# ciz1a, Cdkn1a-interacting zinc finger protein 1a, Danio rerio

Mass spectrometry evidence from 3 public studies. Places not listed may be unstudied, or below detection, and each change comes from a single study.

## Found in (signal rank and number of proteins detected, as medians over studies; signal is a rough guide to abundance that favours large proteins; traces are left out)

• embryo | #3700 of 7700 (1 study)
• PAC2 cells | #4000 of 6400 (1 study)
• larval trunk | #3900 of 5700 (1 study)